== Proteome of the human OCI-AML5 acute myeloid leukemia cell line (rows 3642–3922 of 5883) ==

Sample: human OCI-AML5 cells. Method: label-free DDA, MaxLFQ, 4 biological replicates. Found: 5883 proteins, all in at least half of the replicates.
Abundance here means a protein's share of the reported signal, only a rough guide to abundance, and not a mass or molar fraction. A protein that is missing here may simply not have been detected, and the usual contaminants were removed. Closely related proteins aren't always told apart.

* Calpain-7 (CAPN7); 20 ppm
* 4'-phosphopantetheine phosphatase (PANK4); 20 ppm
* BAR/IMD domain-containing adapter protein 2 (BAIAP2); 20 ppm
* V-type proton ATPase subunit S1 (ATP6AP1); 20 ppm
* Serine protease 57 (PRSS57); 20 ppm
* Receptor-interacting serine/threonine-protein kinase 1 (RIPK1); 20 ppm
* RNA N(6)-adenosine-methyltransferase METTL16 (METTL16); 20 ppm
* Large ribosomal subunit protein bL28m (MRPL28); 20 ppm
* Dual specificity protein kinase TTK (TTK); 20 ppm
* Mitochondrial Rho GTPase 1 (RHOT1); 20 ppm
* Transcriptional activator Myb (MYB); 20 ppm
* Kinesin-like protein KIF13B (KIF13B); 20 ppm
* G2/mitotic-specific cyclin-B1 (CCNB1); 20 ppm
* Sideroflexin-4 (SFXN4); 20 ppm
* Vesicle transport protein SEC20 (BNIP1); 20 ppm
* STE20/SPS1-related proline-alanine-rich protein kinase (STK39); 20 ppm
* Activator of basal transcription 1 (ABT1); 20 ppm
* Sterile alpha motif domain-containing protein 1 (SAMD1); 20 ppm
* Cleavage and polyadenylation specificity factor subunit 4 (CPSF4); 20 ppm
* AN1-type zinc finger protein 1 (ZFAND1); 20 ppm
* G protein-coupled receptor kinase 6 (GRK6); 20 ppm
* Cell division cycle protein 20 homolog (CDC20); 20 ppm
* Distal membrane-arm assembly complex protein 1 (DMAC1); 20 ppm
* Ras-related protein Rab-5A (RAB5A); 20 ppm
* Alpha-globin transcription factor CP2 (TFCP2); 20 ppm
* Cysteine protease ATG4B (ATG4B); 20 ppm
* C-myc promoter-binding protein (DENND4A); 20 ppm
* Multidrug resistance-associated protein 1 (ABCC1); 20 ppm
* Protein max (MAX); 20 ppm
* Small ribosomal subunit protein uS12m (MRPS12); 20 ppm
* Probable helicase with zinc finger domain (HELZ); 20 ppm
* Fragile X messenger ribonucleoprotein 1 (FMR1); 20 ppm
* Interleukin-1 receptor-associated kinase 4 (IRAK4); 20 ppm
* Tripartite motif-containing protein 26 (TRIM26); 20 ppm
* NADH dehydrogenase [ubiquinone] 1 beta subcomplex subunit 1 (NDUFB1); 20 ppm
* TP53-regulated inhibitor of apoptosis 1 (TRIAP1); 19 ppm
* General transcription factor 3C polypeptide 3 (GTF3C3); 19 ppm
* Mediator of RNA polymerase II transcription subunit 16 (MED16); 19 ppm
* Ankyrin repeat and LEM domain-containing protein 2 (ANKLE2); 19 ppm
* Protein FAM32A (FAM32A); 19 ppm
* Mitotic checkpoint serine/threonine-protein kinase BUB1 beta (BUB1B); 19 ppm
* 5'-AMP-activated protein kinase subunit beta-1 (PRKAB1); 19 ppm
* Protein FAM3C (FAM3C); 19 ppm
* Eukaryotic translation initiation factor 4E type 2 (EIF4E2); 19 ppm
* Beclin-1 (BECN1); 19 ppm
* Terminal uridylyltransferase 7 (TUT7); 19 ppm
* Transcription initiation factor TFIID subunit 6 (TAF6); 19 ppm
* Transmembrane protein 126A (TMEM126A); 19 ppm
* GPALPP motifs-containing protein 1 (GPALPP1); 19 ppm
* Serine-protein kinase ATM (ATM); 19 ppm
* Histone-lysine N-methyltransferase SETDB1 (SETDB1); 19 ppm
* Pre-mRNA-processing factor 39 (PRPF39); 19 ppm
* Diphthine methyl ester synthase (DPH5); 19 ppm
* Mitotic checkpoint serine/threonine-protein kinase BUB1 (BUB1); 19 ppm
* RB1-inducible coiled-coil protein 1 (RB1CC1); 19 ppm
* E3 ubiquitin-protein ligase RING1 (RING1); 19 ppm
* Disks large-associated protein 4 (DLGAP4); 19 ppm
* Peroxisomal 2,4-dienoyl-CoA reductase [(3E)-enoyl-CoA-producing] (DECR2); 19 ppm
* Nucleolar MIF4G domain-containing protein 1 (NOM1); 19 ppm
* Centrosomal protein of 55 kDa (CEP55); 19 ppm
* Presenilin-1 (PSEN1); 19 ppm
* Nuclear factor NF-kappa-B p100 subunit (NFKB2); 19 ppm
* Thiopurine S-methyltransferase (TPMT); 19 ppm
* Eukaryotic translation initiation factor 4E-binding protein 1 (EIF4EBP1); 19 ppm
* TNFAIP3-interacting protein 1 (TNIP1); 19 ppm
* Spastin (SPAST); 19 ppm
* Stonin-1 (STON1); 19 ppm
* Anaphase-promoting complex subunit 2 (ANAPC2); 19 ppm
* Integrator complex subunit 2 (INTS2); 19 ppm
* SRSF protein kinase 2 (SRPK2); 19 ppm
* Nuclear cap-binding protein subunit 2 (NCBP2); 19 ppm
* WD repeat-containing protein 76 (WDR76); 19 ppm
* S1 RNA-binding domain-containing protein 1 (SRBD1); 19 ppm
* SUZ RNA-binding domain-containing (SZRD1); 19 ppm
* Charged multivesicular body protein 2b (CHMP2B); 19 ppm
* Serine/threonine-protein kinase A-Raf (ARAF); 19 ppm
* Alpha- and gamma-adaptin-binding protein p34 (AAGAB); 19 ppm
* Striatin-4 (STRN4); 19 ppm
* Guanylate kinase (GUK1); 19 ppm
* Protein farnesyltransferase subunit beta (FNTB); 19 ppm
* Ubiquitin carboxyl-terminal hydrolase 3 (USP3); 19 ppm
* E3 ubiquitin-protein ligase RNF181 (RNF181); 19 ppm
* Volume-regulated anion channel subunit LRRC8D (LRRC8D); 19 ppm
* Nitric oxide-associated protein 1 (NOA1); 19 ppm
* tRNA (cytidine(32)/guanosine(34)-2'-O)-methyltransferase (FTSJ1); 19 ppm
* ATP synthase F(0) complex subunit 8 (MT-ATP8); 19 ppm
* Serine/threonine-protein kinase Chk1 (CHEK1); 19 ppm
* E3 ubiquitin-protein ligase KCMF1 (KCMF1); 19 ppm
* Protein TMED8 (TMED8); 19 ppm
* Ephrin type-B receptor 2 (EPHB2); 19 ppm
* Vacuolar protein sorting-associated protein 45 (VPS45); 19 ppm
* EF-hand calcium-binding domain-containing protein 4B (CRACR2A); 19 ppm
* Muskelin (MKLN1); 19 ppm
* 40-kDa huntingtin-associated protein (F8A1); 19 ppm
* Cytochrome P450 20A1 (CYP20A1); 19 ppm
* Aurora kinase A (AURKA); 19 ppm
* Dedicator of cytokinesis protein 7 (DOCK7); 19 ppm
* N-acylneuraminate cytidylyltransferase (CMAS); 19 ppm
* Cytochrome b5 reductase 4 (CYB5R4); 19 ppm
* GA-binding protein subunit beta-1 (GABPB1); 19 ppm
* RAC-alpha serine/threonine-protein kinase (AKT1); 18 ppm
* Isoamyl acetate-hydrolyzing esterase 1 homolog (IAH1); 18 ppm
* NADH-ubiquinone oxidoreductase chain 5 (MT-ND5); 18 ppm
* Gamma-tubulin complex component 4 (TUBGCP4); 18 ppm
* TBC1 domain family member 13 (TBC1D13); 18 ppm
* Gamma-adducin (ADD3); 18 ppm
* Adenosine 3'-phospho 5'-phosphosulfate transporter 1 (SLC35B2); 18 ppm
* Mechanosensitive cation channel TMEM63A (TMEM63A); 18 ppm
* COP9 signalosome complex subunit 7a (COPS7A); 18 ppm
* Large ribosomal subunit protein mL41 (MRPL41); 18 ppm
* 5'(3')-deoxyribonucleotidase, cytosolic type (NT5C); 18 ppm
* Retinol dehydrogenase 11 (RDH11); 18 ppm
* Kinesin-like protein KIF23 (KIF23); 18 ppm
* Unconventional myosin-Ie (MYO1E); 18 ppm
* Tudor domain-containing protein 7 (TDRD7); 18 ppm
* Nuclear speckle splicing regulatory protein 1 (NSRP1); 18 ppm
* Mothers against decapentaplegic homolog 2 (SMAD2); 18 ppm
* Endonuclease G, mitochondrial (ENDOG); 18 ppm
* GPI-anchor transamidase (PIGK); 18 ppm
* Serine/threonine-protein phosphatase 2A 56 kDa regulatory subunit epsilon isoform (PPP2R5E); 18 ppm
* Heme A synthase COX15 (COX15); 18 ppm
* SWI/SNF-related matrix-associated actin-dependent regulator of chromatin subfamily A containing DEAD/H box 1 (SMARCAD1); 18 ppm
* CD99 antigen-like protein 2 (CD99L2); 18 ppm
* CUGBP Elav-like family member 1 (CELF1); 18 ppm
* Cytochrome b-245 chaperone 1 (CYBC1); 18 ppm
* Tyrosyl-DNA phosphodiesterase 2 (TDP2); 18 ppm
* Cyclin-dependent kinases regulatory subunit 2 (CKS2); 18 ppm
* UPF0696 protein C11orf68 (C11orf68); 18 ppm
* Fos-related antigen 2 (FOSL2); 18 ppm
* HIG1 domain family member 2A, mitochondrial (HIGD2A); 18 ppm
* F5GX68; 18 ppm
* Serine/threonine-protein kinase RIO2 (RIOK2); 18 ppm
* ATP-binding cassette sub-family C member 4 (ABCC4); 18 ppm
* Mitochondrial import inner membrane translocase subunit Tim17-B (TIMM17B); 18 ppm
* CCR4-NOT transcription complex subunit 4 (CNOT4); 18 ppm
* Rab GTPase-activating protein 1 (RABGAP1); 18 ppm
* Docking protein 2 (DOK2); 18 ppm
* KH homology domain-containing protein 4 (KHDC4); 18 ppm
* Regulator of microtubule dynamics protein 3 (RMDN3); 18 ppm
* Nuclear receptor-binding factor 2 (NRBF2); 18 ppm
* Protein kinase C and casein kinase substrate in neurons protein 3 (PACSIN3); 18 ppm
* Quinone oxidoreductase-like protein 1 (CRYZL1); 18 ppm
* Protein AAR2 homolog (AAR2); 18 ppm
* Zinc finger protein 281 (ZNF281); 18 ppm
* Serine/threonine-protein kinase tousled-like 2 (TLK2); 18 ppm
* Ubiquitin carboxyl-terminal hydrolase 34 (USP34); 18 ppm
* Methyl-CpG-binding domain protein 2 (MBD2); 18 ppm
* Transcriptional regulator ERG (ERG); 18 ppm
* Ester hydrolase C11orf54 (C11orf54); 18 ppm
* Mortality factor 4-like protein 2 (MORF4L2); 18 ppm
* Formin-binding protein 4 (FNBP4); 18 ppm
* Threonylcarbamoyladenosine tRNA methylthiotransferase (CDKAL1); 18 ppm
* Inositol 1,4,5-trisphosphate receptor-interacting protein (ITPRIP); 18 ppm
* Charged multivesicular body protein 6 (CHMP6); 18 ppm
* Cyclin-dependent kinase 2-associated protein 1 (CDK2AP1/CDK2AP2); 18 ppm
* Activating signal cointegrator 1 complex subunit 1 (ASCC1); 18 ppm
* Protein CLEC16A (CLEC16A); 18 ppm
* WD repeat-containing protein 81 (WDR81); 18 ppm
* Pyruvate dehydrogenase phosphatase regulatory subunit, mitochondrial (PDPR); 18 ppm
* H(+)/Cl(-) exchange transporter 7 (CLCN7); 18 ppm
* MIF4G domain-containing protein (MIF4GD); 18 ppm
* Ubiquitin carboxyl-terminal hydrolase 36 (USP36); 18 ppm
* COMM domain-containing protein 10 (COMMD10); 18 ppm
* RalA-binding protein 1 (RALBP1); 18 ppm
* General transcription factor IIH subunit 2 (GTF2H2/GTF2H2C); 18 ppm
* HCLS1-binding protein 3 (HS1BP3); 18 ppm
* Forkhead box protein P1 (FOXP1); 18 ppm
* Signal transducer and activator of transcription 5B (STAT5B); 18 ppm
* Ribosome-releasing factor 2, mitochondrial (GFM2); 18 ppm
* Kinase D-interacting substrate of 220 kDa (KIDINS220); 18 ppm
* EKC/KEOPS complex subunit TPRKB (TPRKB); 18 ppm
* AP2-associated protein kinase 1 (AAK1); 18 ppm
* Ras-related protein Rab-9A (RAB9A); 18 ppm
* ATP-dependent 6-phosphofructokinase, muscle type (PFKM); 18 ppm
* IgG receptor FcRn large subunit p51 (FCGRT); 18 ppm
* Protein DOP1B (DOP1B); 17 ppm
* DNA-directed RNA polymerase III subunit RPC2 (POLR3B); 17 ppm
* DNA excision repair protein ERCC-5 (ERCC5); 17 ppm
* Zinc finger protein 787 (ZNF787); 17 ppm
* Gamma-interferon-inducible protein 16 (IFI16); 17 ppm
* Upstream stimulatory factor 1 (USF1); 17 ppm
* Pre-mRNA-splicing factor SYF2 (SYF2); 17 ppm
* Deoxycytidylate deaminase (DCTD); 17 ppm
* Transmembrane protein 87A (TMEM87A); 17 ppm
* Ras-related protein Rab-13 (RAB13); 17 ppm
* Kinesin-like protein KIF20B (KIF20B); 17 ppm
* Cell death regulator Aven (AVEN); 17 ppm
* Leucine-rich repeat-containing protein 41 (LRRC41); 17 ppm
* Ubiquitin/ISG15-conjugating enzyme E2 L6 (UBE2L6); 17 ppm
* Transmembrane protein 41B (TMEM41B); 17 ppm
* Transmembrane protein 70, mitochondrial (TMEM70); 17 ppm
* Calcium/calmodulin-dependent protein kinase type 1D (CAMK1D); 17 ppm
* Torsin-1B (TOR1B); 17 ppm
* Ankyrin repeat domain-containing protein 27 (ANKRD27); 17 ppm
* Src kinase-associated phosphoprotein 2 (SKAP2); 17 ppm
* Myosin light chain kinase, smooth muscle (MYLK); 17 ppm
* Mitochondrial carnitine/acylcarnitine carrier protein (SLC25A20); 17 ppm
* Ubiquitin carboxyl-terminal hydrolase 16 (USP16); 17 ppm
* Peptidyl-prolyl cis-trans isomerase-like 3 (PPIL3); 17 ppm
* ADP-ribosylation factor-like protein 3 (ARL3); 17 ppm
* Rab-like protein 3 (RABL3); 17 ppm
* Geranylgeranyl transferase type-2 subunit beta (RABGGTB); 17 ppm
* MAP kinase-interacting serine/threonine-protein kinase 1 (MKNK1); 17 ppm
* Golgi phosphoprotein 3-like (GOLPH3L); 17 ppm
* Intraflagellar transport protein 27 homolog (IFT27); 17 ppm
* Protein phosphatase 1 regulatory subunit 21 (PPP1R21); 17 ppm
* Phosphorylase b kinase regulatory subunit alpha, liver isoform (PHKA2); 17 ppm
* Retinoic acid receptor RXR-beta (RXRB); 17 ppm
* Coiled-coil domain-containing protein 25 (CCDC25); 17 ppm
* Serine/threonine-protein kinase PAK 1 (PAK1); 17 ppm
* CCAAT/enhancer-binding protein delta (CEBPD); 17 ppm
* Selenoprotein F (SELENOF); 17 ppm
* Multiple myeloma tumor-associated protein 2 (MMTAG2); 17 ppm
* Serine/threonine-protein phosphatase 2A 56 kDa regulatory subunit alpha isoform (PPP2R5A); 17 ppm
* Dystonin (DST); 17 ppm
* POU domain, class 2, transcription factor 1 (POU2F1); 17 ppm
* CMRF35-like molecule 8 (CD300A); 17 ppm
* Methyl-CpG-binding protein 2 (MECP2); 17 ppm
* Ketosamine-3-kinase (FN3KRP); 17 ppm
* Rho GTPase-activating protein 9 (ARHGAP9); 17 ppm
* Sterile alpha motif domain-containing protein 9 (SAMD9); 17 ppm
* 5-cytosine rRNA methyltransferase NSUN4 (NSUN4); 17 ppm
* Diacylglycerol O-acyltransferase 1 (DGAT1); 17 ppm
* DNA-directed RNA polymerase III subunit RPC3 (POLR3C); 17 ppm
* Dynactin subunit 4 (DCTN4); 17 ppm
* Zinc finger protein 830 (ZNF830); 17 ppm
* Protein ENL (MLLT1); 17 ppm
* Serine/threonine-protein kinase Chk2 (CHEK2); 17 ppm
* ADP-ribose glycohydrolase MACROD1 (MACROD1); 17 ppm
* DNA methyltransferase 1-associated protein 1 (DMAP1); 17 ppm
* Stearoyl-CoA desaturase (SCD); 17 ppm
* Mitochondrial import inner membrane translocase subunit Tim29 (TIMM29); 17 ppm
* E3 ubiquitin-protein transferase MAEA (MAEA); 17 ppm
* Succinate-semialdehyde dehydrogenase, mitochondrial (ALDH5A1); 17 ppm
* Apoptosis regulator Bcl-2 (BCL2); 17 ppm
* PAX-interacting protein 1 (PAXIP1); 17 ppm
* Tetratricopeptide repeat protein 38 (TTC38); 17 ppm
* Complement factor D (CFD); 17 ppm
* Tudor domain-containing protein 3 (TDRD3); 17 ppm
* Mitochondrial chaperone BCS1 (BCS1L); 17 ppm
* NEDD8 ultimate buster 1 (NUB1); 17 ppm
* CD59 glycoprotein (CD59); 17 ppm
* Trafficking protein particle complex subunit 11 (TRAPPC11); 17 ppm
* Golgin subfamily A member 8R (GOLGA8R); 17 ppm
* Syntaxin-5 (STX5); 17 ppm
* ER membrane protein complex subunit 3 (EMC3); 17 ppm
* Glucosamine 6-phosphate N-acetyltransferase (GNPNAT1); 17 ppm
* Bifunctional UDP-N-acetylglucosamine 2-epimerase/N-acetylmannosamine kinase (GNE); 17 ppm
* Histone-lysine N-methyltransferase SETD2 (SETD2); 17 ppm
* Cyclin-dependent kinase 7 (CDK7); 17 ppm
* Toll-interacting protein (TOLLIP); 17 ppm
* E3 ubiquitin-protein ligase RNF123 (RNF123); 17 ppm
* Actin-related protein 8 (ACTR8); 17 ppm
* CD151 antigen (CD151); 17 ppm
* Box C/D snoRNA protein 1 (ZNHIT6); 17 ppm
* Lysosome membrane protein 2 (SCARB2); 17 ppm
* Thioredoxin-like protein 4A (TXNL4A); 17 ppm
* ATP synthase F(0) complex subunit a (MT-ATP6); 17 ppm
* Sorting nexin-8 (SNX8); 17 ppm
* Diphosphomevalonate decarboxylase (MVD); 17 ppm
* Glucocorticoid receptor (NR3C1); 17 ppm
* Guanine nucleotide-binding protein G(i) subunit alpha-1 (GNAI1); 17 ppm
* Stromal membrane-associated protein 1 (SMAP1); 17 ppm
* Lysine-specific demethylase 4B (KDM4B); 17 ppm
* Phosphatidylinositol 4-phosphate 5-kinase type-1 alpha (PIP5K1A); 17 ppm
* Histone deacetylase 4 (HDAC4); 17 ppm
* Metalloreductase STEAP3 (STEAP3); 16 ppm
* DNA-directed RNA polymerase III subunit RPC5 (POLR3E); 16 ppm
* Kinetochore-associated protein DSN1 homolog (DSN1); 16 ppm
* Vesicle transport through interaction with t-SNAREs homolog 1B (VTI1B); 16 ppm
* Protein NEDD1 (NEDD1); 16 ppm
* Pleckstrin homology domain-containing family F member 2 (PLEKHF2); 16 ppm
* Ribosyldihydronicotinamide dehydrogenase [quinone] (NQO2); 16 ppm
* Ubiquinol-cytochrome c reductase complex assembly factor 1 (UQCC1); 16 ppm
* Uroporphyrinogen-III synthase (Mgu); 16 ppm
* Protein NipSnap homolog 1 (NIPSNAP1); 16 ppm
* DNA-binding protein RFX5 (RFX5); 16 ppm
* Receptor-type tyrosine-protein phosphatase alpha (PTPRA); 16 ppm
* Ribosomal protein S6 kinase beta-1 (RPS6KB1); 16 ppm
* Centrosomal protein of 85 kDa (CEP85); 16 ppm
* Prolyl endopeptidase-like (PREPL); 16 ppm